== uvrB (UvrABC system protein B) in Zymomonas mobilis ==

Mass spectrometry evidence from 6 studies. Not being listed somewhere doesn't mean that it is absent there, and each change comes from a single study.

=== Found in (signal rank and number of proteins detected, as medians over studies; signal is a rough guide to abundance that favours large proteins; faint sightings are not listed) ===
cultured cells | rank 720 of 1500 (6 studies, 490 to 800)

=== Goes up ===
oxygen exposure for 30 min vs anaerobic time zero, in Zymomonas mobilis ZM4 cultures in minimal glucose medium: 1.5× (n=3)
cellobiose-adapted growth vs glucose growth, in cell pellets of Zymomonas mobilis ZM4 expressing Caulobacter crescentus glycosyl hydrolase GH3: 1.8× (n=3)
sucrose-adapted growth vs glucose growth, in cell pellets of Zymomonas mobilis ZM4 expressing Caulobacter crescentus glycosyl hydrolase GH3: 2.4× (n=3)
cellobiose-adapted growth vs glucose growth, in extracellular fraction (culture supernatant) of Zymomonas mobilis ZM4 expressing Caulobacter crescentus glycosyl hydrolase GH3: 2.2× (n=3)
sucrose-adapted growth vs glucose growth, in extracellular fraction (culture supernatant) of Zymomonas mobilis ZM4 expressing Caulobacter crescentus glycosyl hydrolase GH3: 1.9× (n=3)
aerobic vs anaerobic growth, rich medium, growth phase, in Zymomonas mobilis ZM4 cells grown in rich medium with glucose: 2.1× (n=3)
aerobic vs anaerobic growth, rich medium, stationary phase, in Zymomonas mobilis ZM4 cells grown in rich medium with glucose: 2.9× (n=3)
0.1 M isobutanol vs untreated minimal medium, in Zymomonas mobilis ZM4 cultures grown anaerobically: 1.9× (n=4)
0.15 M isobutanol vs untreated minimal medium, in Zymomonas mobilis ZM4 cultures grown anaerobically: 2.3× (n=4)

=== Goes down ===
25% hydrolysate vs minimal medium, in Zymomonas mobilis ZM4 cultures grown anaerobically: 2.1× (n=3)
50% hydrolysate vs minimal medium, in Zymomonas mobilis ZM4 cultures grown anaerobically: 2.5× (n=3)
100% hydrolysate vs minimal medium, in Zymomonas mobilis ZM4 cultures grown anaerobically: 2.3× (n=3)